## Uncharacterized protein (Ilk), Cavia porcellus

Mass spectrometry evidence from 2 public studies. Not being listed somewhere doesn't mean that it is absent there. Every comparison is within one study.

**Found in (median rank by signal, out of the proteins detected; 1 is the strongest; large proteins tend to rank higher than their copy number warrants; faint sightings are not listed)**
• choroid | no. 190 of 6700 (1 study)
• sclera | no. 420 of 6100 (1 study)
• cochlea | no. 800 of 1300 (1 study)
• retina | no. 1900 of 6600 (1 study)